# TG 16:0_20:4_22:4

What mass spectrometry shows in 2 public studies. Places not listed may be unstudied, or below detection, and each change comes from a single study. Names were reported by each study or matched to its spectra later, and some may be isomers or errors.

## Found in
- U2OS cells (Homo sapiens) [1 study]
- bone marrow-derived macrophages (Mus musculus) [1 study]

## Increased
- dimerizer (8 h) vs untreated — human U2OS osteosarcoma cells expressing Dmr-PERK — 1.7-fold (n=3)
- dimerizer (24 h) vs untreated — human U2OS osteosarcoma cells expressing Dmr-PERK — 2.8-fold (n=3)